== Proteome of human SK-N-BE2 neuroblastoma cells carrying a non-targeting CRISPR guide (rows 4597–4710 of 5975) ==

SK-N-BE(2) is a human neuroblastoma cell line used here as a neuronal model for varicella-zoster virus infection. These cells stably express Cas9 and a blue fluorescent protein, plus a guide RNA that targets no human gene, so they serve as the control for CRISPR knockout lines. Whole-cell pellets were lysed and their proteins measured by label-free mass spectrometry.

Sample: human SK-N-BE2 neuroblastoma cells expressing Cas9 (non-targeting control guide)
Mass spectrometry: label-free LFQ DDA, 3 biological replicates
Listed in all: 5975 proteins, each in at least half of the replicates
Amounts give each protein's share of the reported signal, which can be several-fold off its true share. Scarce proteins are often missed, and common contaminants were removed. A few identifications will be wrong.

{"rank": 4597, "gene": "CDC7", "accession": "O00311", "name": "Cell division cycle 7-related protein kinase", "abundance (ppm)": 8.6, "seen_in": "3/3"}
{"rank": 4598, "gene": "PAXX", "accession": "Q9BUH6", "name": "Protein PAXX", "abundance (ppm)": 8.6, "seen_in": "3/3"}
{"rank": 4599, "gene": "SNX18", "accession": "Q96RF0", "name": "Sorting nexin-18", "abundance (ppm)": 8.6, "seen_in": "3/3"}
{"rank": 4600, "gene": "ALG8", "accession": "Q9BVK2", "name": "Dolichyl pyrophosphate Glc1Man9GlcNAc2 alpha-1,3-glucosyltransferase", "abundance (ppm)": 8.6, "seen_in": "3/3"}
{"rank": 4601, "gene": "CENPH", "accession": "Q9H3R5", "name": "Centromere protein H", "abundance (ppm)": 8.6, "seen_in": "3/3"}
{"rank": 4602, "gene": "C1orf174", "accession": "Q8IYL3", "name": "UPF0688 protein C1orf174", "abundance (ppm)": 8.6, "seen_in": "3/3"}
{"rank": 4603, "gene": "OXR1", "accession": "Q8N573", "name": "Oxidation resistance protein 1", "abundance (ppm)": 8.6, "seen_in": "3/3"}
{"rank": 4604, "gene": "BORCS5", "accession": "Q969J3", "name": "BLOC-1-related complex subunit 5", "abundance (ppm)": 8.6, "seen_in": "3/3"}
{"rank": 4605, "gene": "SLC7A1", "accession": "P30825", "name": "High affinity cationic amino acid transporter 1", "abundance (ppm)": 8.6, "seen_in": "3/3"}
{"rank": 4606, "gene": "KIAA1549", "accession": "Q9HCM3", "name": "UPF0606 protein KIAA1549", "abundance (ppm)": 8.6, "seen_in": "3/3"}
{"rank": 4607, "gene": "GATD1", "accession": "Q8NB37", "name": "Glutamine amidotransferase-like class 1 domain-containing protein 1", "abundance (ppm)": 8.6, "seen_in": "3/3"}
{"rank": 4608, "gene": "RNF146", "accession": "Q9NTX7", "name": "E3 ubiquitin-protein ligase RNF146", "abundance (ppm)": 8.5, "seen_in": "2/3"}
{"rank": 4609, "gene": "ATXN3", "accession": "P54252", "name": "Ataxin-3", "abundance (ppm)": 8.5, "seen_in": "3/3"}
{"rank": 4610, "gene": "RET", "accession": "P07949", "name": "Proto-oncogene tyrosine-protein kinase receptor Ret", "abundance (ppm)": 8.5, "seen_in": "3/3"}
{"rank": 4611, "gene": "ARFGEF2", "accession": "Q9Y6D5", "name": "Brefeldin A-inhibited guanine nucleotide-exchange protein 2", "abundance (ppm)": 8.5, "seen_in": "3/3"}
{"rank": 4612, "gene": "TDG", "accession": "Q13569", "name": "G/T mismatch-specific thymine DNA glycosylase", "abundance (ppm)": 8.5, "seen_in": "3/3"}
{"rank": 4613, "gene": "TMEM132A", "accession": "Q24JP5", "name": "Transmembrane protein 132A", "abundance (ppm)": 8.5, "seen_in": "3/3"}
{"rank": 4614, "gene": "CHML", "accession": "P26374", "name": "Rab proteins geranylgeranyltransferase component A 2", "abundance (ppm)": 8.5, "seen_in": "3/3"}
{"rank": 4615, "gene": "DCP1B", "accession": "Q8IZD4", "name": "mRNA-decapping enzyme 1B", "abundance (ppm)": 8.5, "seen_in": "3/3"}
{"rank": 4616, "gene": "HAUS3", "accession": "Q68CZ6", "name": "HAUS augmin-like complex subunit 3", "abundance (ppm)": 8.5, "seen_in": "3/3"}
{"rank": 4617, "gene": "FAM118B", "accession": "Q9BPY3", "name": "Protein FAM118B", "abundance (ppm)": 8.5, "seen_in": "3/3"}
{"rank": 4618, "gene": "RNF220", "accession": "Q5VTB9", "name": "E3 ubiquitin-protein ligase RNF220", "abundance (ppm)": 8.5, "seen_in": "3/3"}
{"rank": 4619, "gene": "SMG5", "accession": "Q9UPR3", "name": "Nonsense-mediated mRNA decay factor SMG5", "abundance (ppm)": 8.5, "seen_in": "3/3"}
{"rank": 4620, "gene": "MCU", "accession": "Q8NE86", "name": "Calcium uniporter protein, mitochondrial", "abundance (ppm)": 8.5, "seen_in": "3/3"}
{"rank": 4621, "gene": "MYLK", "accession": "Q15746", "name": "Myosin light chain kinase, smooth muscle", "abundance (ppm)": 8.4, "seen_in": "3/3"}
{"rank": 4622, "gene": "RETREG3", "accession": "Q86VR2", "name": "Reticulophagy regulator 3", "abundance (ppm)": 8.4, "seen_in": "3/3"}
{"rank": 4623, "gene": "COMMD6", "accession": "Q7Z4G1", "name": "COMM domain-containing protein 6", "abundance (ppm)": 8.4, "seen_in": "3/3"}
{"rank": 4624, "gene": "AK4", "accession": "P27144", "name": "Adenylate kinase 4, mitochondrial", "abundance (ppm)": 8.4, "seen_in": "3/3"}
{"rank": 4625, "gene": "ING3", "accession": "Q9NXR8", "name": "Inhibitor of growth protein 3", "abundance (ppm)": 8.4, "seen_in": "3/3"}
{"rank": 4626, "gene": "COMMD1", "accession": "Q8N668", "name": "COMM domain-containing protein 1", "abundance (ppm)": 8.4, "seen_in": "3/3"}
{"rank": 4627, "gene": "LCMT2", "accession": "O60294", "name": "tRNA wybutosine-synthesizing protein 4", "abundance (ppm)": 8.4, "seen_in": "3/3"}
{"rank": 4628, "gene": "TTF1", "accession": "Q15361", "name": "Transcription termination factor 1", "abundance (ppm)": 8.4, "seen_in": "3/3"}
{"rank": 4629, "gene": "RRAGC/RRAGD", "accession": "Q9HB90", "name": "Ras-related GTP-binding protein C", "abundance (ppm)": 8.4, "seen_in": "3/3"}
{"rank": 4630, "gene": "MCRS1", "accession": "Q96EZ8", "name": "Microspherule protein 1", "abundance (ppm)": 8.4, "seen_in": "3/3"}
{"rank": 4631, "gene": "ATN1", "accession": "P54259", "name": "Atrophin-1", "abundance (ppm)": 8.4, "seen_in": "3/3"}
{"rank": 4632, "gene": "CCDC85C", "accession": "A6NKD9", "name": "Coiled-coil domain-containing protein 85C", "abundance (ppm)": 8.4, "seen_in": "3/3"}
{"rank": 4633, "gene": "NECAP1", "accession": "Q8NC96", "name": "Adaptin ear-binding coat-associated protein 1", "abundance (ppm)": 8.4, "seen_in": "3/3"}
{"rank": 4634, "gene": "ZNF516", "accession": "Q92618", "name": "Zinc finger protein 516", "abundance (ppm)": 8.3, "seen_in": "3/3"}
{"rank": 4635, "gene": "GNG4", "accession": "P50150", "name": "Guanine nucleotide-binding protein G(I)/G(S)/G(O) subunit gamma-4", "abundance (ppm)": 8.3, "seen_in": "3/3"}
{"rank": 4636, "gene": "ZNF362", "accession": "Q5T0B9", "name": "Zinc finger protein 362", "abundance (ppm)": 8.3, "seen_in": "3/3"}
{"rank": 4637, "gene": "NAXD", "accession": "Q8IW45", "name": "ATP-dependent (S)-NAD(P)H-hydrate dehydratase", "abundance (ppm)": 8.3, "seen_in": "3/3"}
{"rank": 4638, "gene": "CFAP36", "accession": "Q96G28", "name": "Cilia- and flagella-associated protein 36", "abundance (ppm)": 8.3, "seen_in": "3/3"}
{"rank": 4639, "gene": "EHD3", "accession": "Q9NZN3", "name": "EH domain-containing protein 3", "abundance (ppm)": 8.3, "seen_in": "3/3"}
{"rank": 4640, "gene": "ZNF106", "accession": "Q9H2Y7", "name": "Zinc finger protein 106", "abundance (ppm)": 8.3, "seen_in": "3/3"}
{"rank": 4641, "gene": "CENPC", "accession": "Q03188", "name": "Centromere protein C", "abundance (ppm)": 8.3, "seen_in": "3/3"}
{"rank": 4642, "gene": "RNASEH2B", "accession": "Q5TBB1", "name": "Ribonuclease H2 subunit B", "abundance (ppm)": 8.3, "seen_in": "3/3"}
{"rank": 4643, "gene": "HOXC4", "accession": "P09017", "name": "Homeobox protein Hox-C4", "abundance (ppm)": 8.3, "seen_in": "3/3"}
{"rank": 4644, "gene": "MAPT", "accession": "P10636", "name": "Microtubule-associated protein tau", "abundance (ppm)": 8.3, "seen_in": "3/3"}
{"rank": 4645, "gene": "PODXL", "accession": "O00592", "name": "Podocalyxin", "abundance (ppm)": 8.3, "seen_in": "3/3"}
{"rank": 4646, "gene": "GALM", "accession": "Q96C23", "name": "Galactose mutarotase", "abundance (ppm)": 8.3, "seen_in": "3/3"}
{"rank": 4647, "gene": "OSBPL5", "accession": "Q9H0X9", "name": "Oxysterol-binding protein-related protein 5", "abundance (ppm)": 8.3, "seen_in": "3/3"}
{"rank": 4648, "gene": "GSTCD", "accession": "Q8NEC7", "name": "Glutathione S-transferase C-terminal domain-containing protein", "abundance (ppm)": 8.3, "seen_in": "3/3"}
{"rank": 4649, "gene": "SSBP3", "accession": "Q9BWW4", "name": "Single-stranded DNA-binding protein 3", "abundance (ppm)": 8.3, "seen_in": "3/3"}
{"rank": 4650, "gene": "ATP8A1", "accession": "Q9Y2Q0", "name": "Phospholipid-transporting ATPase IA", "abundance (ppm)": 8.3, "seen_in": "3/3"}
{"rank": 4651, "gene": "RALGAPA1", "accession": "Q6GYQ0", "name": "Ral GTPase-activating protein subunit alpha-1", "abundance (ppm)": 8.3, "seen_in": "3/3"}
{"rank": 4652, "gene": "SMAD2", "accession": "Q15796", "name": "Mothers against decapentaplegic homolog 2", "abundance (ppm)": 8.3, "seen_in": "3/3"}
{"rank": 4653, "gene": "GHDC", "accession": "Q8N2G8", "name": "GH3 domain-containing protein", "abundance (ppm)": 8.3, "seen_in": "3/3"}
{"rank": 4654, "gene": "HMOX1", "accession": "P09601", "name": "Heme oxygenase 1", "abundance (ppm)": 8.3, "seen_in": "3/3"}
{"rank": 4655, "gene": "AAGAB", "accession": "Q6PD74", "name": "Alpha- and gamma-adaptin-binding protein p34", "abundance (ppm)": 8.2, "seen_in": "3/3"}
{"rank": 4656, "gene": "PPP4R1", "accession": "Q8TF05", "name": "Serine/threonine-protein phosphatase 4 regulatory subunit 1", "abundance (ppm)": 8.2, "seen_in": "3/3"}
{"rank": 4657, "gene": "CEP55", "accession": "Q53EZ4", "name": "Centrosomal protein of 55 kDa", "abundance (ppm)": 8.2, "seen_in": "3/3"}
{"rank": 4658, "gene": "IFT81", "accession": "Q8WYA0", "name": "Intraflagellar transport protein 81 homolog", "abundance (ppm)": 8.2, "seen_in": "3/3"}
{"rank": 4659, "gene": "TIMM29", "accession": "Q9BSF4", "name": "Mitochondrial import inner membrane translocase subunit Tim29", "abundance (ppm)": 8.2, "seen_in": "3/3"}
{"rank": 4660, "gene": "LAMP5", "accession": "Q9UJQ1", "name": "Lysosome-associated membrane glycoprotein 5", "abundance (ppm)": 8.2, "seen_in": "3/3"}
{"rank": 4661, "gene": "GLUL", "accession": "P15104", "name": "Glutamine synthetase", "abundance (ppm)": 8.2, "seen_in": "3/3"}
{"rank": 4662, "gene": "RMI1", "accession": "Q9H9A7", "name": "RecQ-mediated genome instability protein 1", "abundance (ppm)": 8.2, "seen_in": "3/3"}
{"rank": 4663, "gene": "RAVER2", "accession": "Q9HCJ3", "name": "Ribonucleoprotein PTB-binding 2", "abundance (ppm)": 8.2, "seen_in": "3/3"}
{"rank": 4664, "gene": "ELAVL3", "accession": "Q14576", "name": "ELAV-like protein 3", "abundance (ppm)": 8.2, "seen_in": "3/3"}
{"rank": 4665, "gene": "RAPGEF6", "accession": "Q8TEU7", "name": "Rap guanine nucleotide exchange factor 6", "abundance (ppm)": 8.2, "seen_in": "3/3"}
{"rank": 4666, "gene": "PHF21A", "accession": "Q96BD5", "name": "PHD finger protein 21A", "abundance (ppm)": 8.1, "seen_in": "3/3"}
{"rank": 4667, "gene": "VKORC1L1", "accession": "A0A3B3ISV4", "name": "vitamin-K-epoxide reductase (warfarin-sensitive)", "abundance (ppm)": 8.1, "seen_in": "3/3"}
{"rank": 4668, "gene": "ZNF330", "accession": "Q9Y3S2", "name": "Zinc finger protein 330", "abundance (ppm)": 8.1, "seen_in": "3/3"}
{"rank": 4669, "gene": "CLN5", "accession": "O75503", "name": "Bis(monoacylglycero)phosphate synthase CLN5", "abundance (ppm)": 8.1, "seen_in": "3/3"}
{"rank": 4670, "gene": "TXNL4A", "accession": "P83876", "name": "Thioredoxin-like protein 4A", "abundance (ppm)": 8.1, "seen_in": "3/3"}
{"rank": 4671, "gene": "CCND1", "accession": "P24385", "name": "G1/S-specific cyclin-D1", "abundance (ppm)": 8.1, "seen_in": "3/3"}
{"rank": 4672, "gene": "PMS2", "accession": "P54278", "name": "Mismatch repair endonuclease PMS2", "abundance (ppm)": 8.1, "seen_in": "3/3"}
{"rank": 4673, "gene": "TADA1", "accession": "Q96BN2", "name": "Transcriptional adapter 1", "abundance (ppm)": 8.1, "seen_in": "3/3"}
{"rank": 4674, "gene": "OSBPL3", "accession": "Q9H4L5", "name": "Oxysterol-binding protein-related protein 3", "abundance (ppm)": 8.1, "seen_in": "3/3"}
{"rank": 4675, "gene": "KCT2", "accession": "Q8NC54", "name": "Keratinocyte-associated transmembrane protein 2", "abundance (ppm)": 8.1, "seen_in": "3/3"}
{"rank": 4676, "gene": "TIGAR", "accession": "Q9NQ88", "name": "Fructose-2,6-bisphosphatase TIGAR", "abundance (ppm)": 8.1, "seen_in": "3/3"}
{"rank": 4677, "gene": "MEX3B", "accession": "Q6ZN04", "name": "RNA-binding protein MEX3B", "abundance (ppm)": 8.1, "seen_in": "3/3"}
{"rank": 4678, "gene": "RAB3D", "accession": "O95716", "name": "Ras-related protein Rab-3D", "abundance (ppm)": 8.1, "seen_in": "3/3"}
{"rank": 4679, "gene": "RECQL5", "accession": "O94762", "name": "ATP-dependent DNA helicase Q5", "abundance (ppm)": 8.1, "seen_in": "3/3"}
{"rank": 4680, "gene": "SENP6", "accession": "Q9GZR1", "name": "Sentrin-specific protease 6", "abundance (ppm)": 8, "seen_in": "3/3"}
{"rank": 4681, "gene": "COG8", "accession": "Q96MW5", "name": "Conserved oligomeric Golgi complex subunit 8", "abundance (ppm)": 8, "seen_in": "3/3"}
{"rank": 4682, "gene": "SNX8", "accession": "Q9Y5X2", "name": "Sorting nexin-8", "abundance (ppm)": 8, "seen_in": "3/3"}
{"rank": 4683, "gene": "ATG2B", "accession": "Q96BY7", "name": "Autophagy-related protein 2 homolog B", "abundance (ppm)": 8, "seen_in": "3/3"}
{"rank": 4684, "gene": "BOD1", "accession": "Q96IK1", "name": "Biorientation of chromosomes in cell division protein 1", "abundance (ppm)": 8, "seen_in": "3/3"}
{"rank": 4685, "gene": "HGF", "accession": "P14210", "name": "Hepatocyte growth factor", "abundance (ppm)": 8, "seen_in": "3/3"}
{"rank": 4686, "gene": "TTC38", "accession": "Q5R3I4", "name": "Tetratricopeptide repeat protein 38", "abundance (ppm)": 8, "seen_in": "3/3"}
{"rank": 4687, "gene": "WRAP53", "accession": "Q9BUR4", "name": "Telomerase Cajal body protein 1", "abundance (ppm)": 8, "seen_in": "3/3"}
{"rank": 4688, "gene": "LIG4", "accession": "P49917", "name": "DNA ligase 4", "abundance (ppm)": 8, "seen_in": "3/3"}
{"rank": 4689, "gene": "TRAFD1", "accession": "O14545", "name": "TRAF-type zinc finger domain-containing protein 1", "abundance (ppm)": 8, "seen_in": "3/3"}
{"rank": 4690, "gene": "ZWILCH", "accession": "Q9H900", "name": "Protein zwilch homolog", "abundance (ppm)": 8, "seen_in": "3/3"}
{"rank": 4691, "gene": "SEMA4C", "accession": "Q9C0C4", "name": "Semaphorin-4C", "abundance (ppm)": 8, "seen_in": "3/3"}
{"rank": 4692, "gene": "NSMCE2", "accession": "Q96MF7", "name": "E3 SUMO-protein ligase NSE2", "abundance (ppm)": 7.9, "seen_in": "3/3"}
{"rank": 4693, "gene": "TYSND1", "accession": "Q2T9J0", "name": "Peroxisomal leader peptide-processing protease", "abundance (ppm)": 7.9, "seen_in": "3/3"}
{"rank": 4694, "gene": "DNAJB4", "accession": "Q9UDY4", "name": "DnaJ homolog subfamily B member 4", "abundance (ppm)": 7.9, "seen_in": "3/3"}
{"rank": 4695, "gene": "MED31", "accession": "Q9Y3C7", "name": "Mediator of RNA polymerase II transcription subunit 31", "abundance (ppm)": 7.9, "seen_in": "3/3"}
{"rank": 4696, "gene": "SUDS3", "accession": "Q9H7L9", "name": "Sin3 histone deacetylase corepressor complex component SDS3", "abundance (ppm)": 7.9, "seen_in": "3/3"}
{"rank": 4697, "gene": "GOLGA4", "accession": "Q13439", "name": "Golgin subfamily A member 4", "abundance (ppm)": 7.9, "seen_in": "3/3"}
{"rank": 4698, "gene": "MBOAT2", "accession": "Q6ZWT7", "name": "Membrane-bound glycerophospholipid O-acyltransferase 2", "abundance (ppm)": 7.9, "seen_in": "3/3"}
{"rank": 4699, "gene": "TAF8", "accession": "Q7Z7C8", "name": "Transcription initiation factor TFIID subunit 8", "abundance (ppm)": 7.9, "seen_in": "3/3"}
{"rank": 4700, "gene": "CCNT2", "accession": "O60583", "name": "Cyclin-T2", "abundance (ppm)": 7.9, "seen_in": "3/3"}
{"rank": 4701, "gene": "ABCC4", "accession": "O15439", "name": "ATP-binding cassette sub-family C member 4", "abundance (ppm)": 7.9, "seen_in": "3/3"}
{"rank": 4702, "gene": "RNF126", "accession": "Q9BV68", "name": "E3 ubiquitin-protein ligase RNF126", "abundance (ppm)": 7.9, "seen_in": "2/3"}
{"rank": 4703, "gene": "ERVK3-1", "accession": "B3KNS4", "name": "Endogenous retrovirus group K3 member 1", "abundance (ppm)": 7.9, "seen_in": "3/3"}
{"rank": 4704, "gene": "R3HDM1", "accession": "Q15032", "name": "R3H domain-containing protein 1", "abundance (ppm)": 7.9, "seen_in": "3/3"}
{"rank": 4705, "gene": "FAM111B", "accession": "Q6SJ93", "name": "Serine protease FAM111B", "abundance (ppm)": 7.8, "seen_in": "3/3"}
{"rank": 4706, "gene": "ZFYVE16", "accession": "Q7Z3T8", "name": "Zinc finger FYVE domain-containing protein 16", "abundance (ppm)": 7.8, "seen_in": "3/3"}
{"rank": 4707, "gene": "NR2C2AP", "accession": "Q86WQ0", "name": "Nuclear receptor 2C2-associated protein", "abundance (ppm)": 7.8, "seen_in": "3/3"}
{"rank": 4708, "gene": "FZD7", "accession": "O75084", "name": "Frizzled-7", "abundance (ppm)": 7.8, "seen_in": "3/3"}
{"rank": 4709, "gene": "GALNT7", "accession": "Q86SF2", "name": "N-acetylgalactosaminyltransferase 7", "abundance (ppm)": 7.8, "seen_in": "3/3"}
{"rank": 4710, "gene": "MAN1B1", "accession": "Q9UKM7", "name": "Endoplasmic reticulum mannosyl-oligosaccharide 1,2-alpha-mannosidase", "abundance (ppm)": 7.8, "seen_in": "3/3"}